== ckba, creatine kinase, Danio rerio ==

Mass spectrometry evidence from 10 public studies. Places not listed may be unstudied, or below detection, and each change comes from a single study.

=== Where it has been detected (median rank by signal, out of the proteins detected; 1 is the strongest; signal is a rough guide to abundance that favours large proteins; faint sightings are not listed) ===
- sperm | no. 7 of 4700 (1 study)
- PAC2 cells | no. 14 of 6400 (1 study)
- testis | no. 15 of 1100 (1 study)
- liver | no. 170 of 5200 (1 study)
- gastrointestinal tract | no. 380 of 1700 (1 study)
- atrium | no. 730 of 5300 (1 study)
- larval trunk | no. 980 of 5700 (1 study)
- gut | no. 320 of 480 (1 study)
- ventricle | no. 1100 of 5000 (1 study)
- eye | no. 860 of 2700 (1 study)
- embryo | no. 2200 of 3800 (1 study)